Title: PF3D7_1368700 (Mitochondrial carrier protein, putative), Plasmodium falciparum [Q8ID23]

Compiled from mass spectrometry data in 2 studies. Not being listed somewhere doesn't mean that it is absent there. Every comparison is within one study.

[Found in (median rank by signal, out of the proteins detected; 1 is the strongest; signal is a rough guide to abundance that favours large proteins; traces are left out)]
* gametocytes | no. 2500 of 4300 (1 study)
* cultured cells | no. 2700 of 4200 (1 study)
* asexual blood stage (Plasmodium falciparum with Homo sapiens) | no. 3400 of 5900 (1 study)

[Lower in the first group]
* GID1 knockout vs wild type — Plasmodium falciparum parasites in cultured human red blood cells, whole cell lysate — 1.5× (n=5)
* GID2 knockout vs wild type — Plasmodium falciparum parasites in cultured human red blood cells, whole cell lysate — 1.9× (n=5)